Saccharomyces cerevisiae WTM1 – Transcriptional modulator WTM1

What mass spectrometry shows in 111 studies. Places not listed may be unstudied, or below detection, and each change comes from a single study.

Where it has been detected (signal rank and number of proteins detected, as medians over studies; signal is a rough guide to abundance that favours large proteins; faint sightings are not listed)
• colonies — no. 150 of 2500 (1 study)
• meiotic cells — no. 180 of 2600 (1 study)
• cultured cells — no. 250 of 2800 (95 studies, middle half 180 to 340)
• yeast bread (Triticum aestivum with Saccharomyces cerevisiae) — no. 340 of 1400 (1 study)

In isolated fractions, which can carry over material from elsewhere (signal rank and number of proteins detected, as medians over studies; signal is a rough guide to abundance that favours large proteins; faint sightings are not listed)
• cultured cells, insoluble fraction — no. 350 of 3000 (2 studies, 340 to 360)
• cultured cells, soluble fraction — no. 300 of 2200 (4 studies, 250 to 360)
• cultured cells, vacuoles — no. 240 of 1200 (3 studies, 200 to 250)
• cultured cells, nucleus — no. 410 of 3400 (2 studies, 210 to 600)
• cultured cells, cytosol — no. 370 of 2600 (1 study)
• cultured cells, chromatin — no. 620 of 4000 (1 study)
• cultured cells, mitochondria — no. 700 of 3000 (3 studies, 300 to 870)
• cultured cells, 1,000 g pellet — no. 890 of 3900 (1 study)

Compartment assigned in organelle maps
• nucleus — yeast cells

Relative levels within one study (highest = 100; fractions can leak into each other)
• fractions of cultured cells: whole 100, crude membranes 13, carbonate-washed membranes 10, ER membranes, Rtn1 immunoisolation 2
• fractions of cultured cells: 50 kDa filter retentate 100, 100 kDa filter retentate 62, 30 kDa filter retentate 31
• fractions of cultured cells: cytosol 100, 1,000 g pellet 45, 3,000 g pellet 32, 12,000 g pellet 18, down to 78,000 g pellet 4

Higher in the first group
• wild-type Saccharomyces cerevisiae cells grown in SCD medium | tunicamycin (4 h) vs untreated | 2.2x (n=4)
• wild-type Saccharomyces cerevisiae cells grown in SCD medium | tunicamycin (4 h) vs untreated, in rpn4 deletion cells | 1.9x (n=4)
• soluble fraction of Saccharomyces cerevisiae cultures | 46 °C for 30 min vs 25 °C | 1.9x (n=3)
• Saccharomyces cerevisiae chemostat cultures at dilution rate 0.2 per hour | nitrogen limitation (C/N 30) vs carbon limitation | 2x (n=2)
• Saccharomyces cerevisiae chemostat cultures at dilution rate 0.2 per hour | nitrogen limitation (C/N 50) vs carbon limitation | 3.6x (n=2)
• Saccharomyces cerevisiae chemostat cultures at dilution rate 0.2 per hour | nitrogen limitation (C/N 115) vs carbon limitation | 4.5x (n=2)
• Saccharomyces cerevisiae cells in culture, treated with bortezomib | heat stress 37 °C for 30 min vs 25 °C, both with bortezomib | 1.6x (n=3)
• chromatin fraction of alpha-factor G1-arrested Saccharomyces cerevisiae cells | Zeocin vs untreated, in wild-type cells | 1.4x (n=3)
• Saccharomyces cerevisiae cells | 42 °C for 60 min vs 25 °C, wild type | 2.1x (n=3)
• Saccharomyces cerevisiae cells | 37 °C for 60 min vs 25 °C, Hsf1-depleted Msn2/4-deleted cells | 1.6x (n=3)
• diploid SK1 budding yeast cells | 10 h vs 0 h in sporulation medium | 1.8x (n=3)
• Saccharomyces cerevisiae BY4741 cells grown in YPD | 41°C for 4 h vs 25°C, in wild-type | 2.3x (n=3)
• Saccharomyces cerevisiae BY4741 cells | 2 h glycerol at 37°C vs glucose, wild type | 1.7x (n=4)
• clarified lysate of Saccharomyces cerevisiae BY4742 cells from log-phase culture | desiccated and rehydrated soluble fraction vs total lysate | 1.7x (n=3)
• whole-cell homogenate of Saccharomyces cerevisiae (strain SSY122) cells grown in SCD medium | 2 ug/ml tunicamycin (3 h) vs untreated | 1.6x (n=3)
• Saccharomyces cerevisiae cells | ethanol vs glucose as carbon source, wild type | 4.4x (n=4)
• mitochondria isolated from Saccharomyces cerevisiae YPH499 cells | 37 °C vs 23 °C in wild type | 1.6x (n=4)

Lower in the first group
• Saccharomyces cerevisiae bioethanol strain Ethanol Red grown in anaerobic glucose-limited chemostats | 12 °C vs 30 °C | 3.5x (n=3)
• sucrose gradient fractions of formaldehyde-crosslinked cytoplasmic extracts from Saccharomyces cerevisiae BY4741 cells | 0.45 mM H2O2 (15 min) vs untreated, monosome fraction | 1.8x (n=4)
• sucrose gradient fractions of formaldehyde-crosslinked cytoplasmic extracts from Saccharomyces cerevisiae BY4741 cells | 10 mM 3-AT (15 min) vs untreated, monosome fraction | 2.1x (n=4)
• Saccharomyces cerevisiae cells | 2 h recovery vs YPE growth, wild type | 1.6x (n=3)
• Saccharomyces cerevisiae BY4741 yeast cells | spe1 deletion vs wild type, both under 6 h nitrogen starvation | 2.1x (n=4)
• Saccharomyces cerevisiae W303-derived yeast cells | atg13 pho81 double deletion vs wild type, both under phosphate starvation | 1.6x (n=3)

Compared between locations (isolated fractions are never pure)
• high-speed sedimentation fractions of cross-linked lysate of Saccharomyces cerevisiae cells expressing Myc-tagged Tpk3 | pellet vs supernatant fraction, unstressed | 11x lower (n=3)
• Saccharomyces cerevisiae cells expressing Elo3 bait grown in SCD complete medium | Elo3-isolated ER membranes vs whole cell lysate | 3.7x lower (n=3)
• Saccharomyces cerevisiae cells expressing Rtn1 bait grown in SCD complete medium | Rtn1-isolated ER membranes vs whole cell lysate | 3x lower (n=3)

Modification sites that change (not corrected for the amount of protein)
• S37 phosphorylation (Q12363): Saccharomyces cerevisiae wild-type cells grown in synthetic dextrose complete medium | nitrogen starvation vs exponential growth, wild type | 1.6x lower (n=6)
• T10 phosphorylation (Q12363): Saccharomyces cerevisiae cells grown in synthetic dextrose complete medium | rapamycin for 1 h vs untreated, in npr1 deletion cells | 1.8x lower (n=3)
• T10 phosphorylation (Q12363): Saccharomyces cerevisiae BY4741 cells | starvation vs exponential growth | 46x higher (n=2)
• T307 phosphorylation (Q12363): Saccharomyces cerevisiae wild-type cells grown in synthetic dextrose complete medium | nitrogen starvation vs exponential growth, wild type | 2x lower (n=6)